Bacteroides thetaiotaomicron Putative transcriptional regulator (BT_4199) [Q8A022]

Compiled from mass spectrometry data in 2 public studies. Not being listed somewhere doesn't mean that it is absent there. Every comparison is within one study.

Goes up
- egg-white protein vs glucose as sole carbon source [Bacteroides thetaiotaomicron VPI-5482 cultures in minimal medium]: 2.5× (n=3)
- mucin vs glucose as sole carbon source [Bacteroides thetaiotaomicron VPI-5482 cultures in minimal medium]: 2.8× (n=3)
- co-culture with Agathobacter rectalis vs mono-culture [Bacteroides thetaiotaomicron grown anaerobically in mGAM medium]: 1.6× (n=4)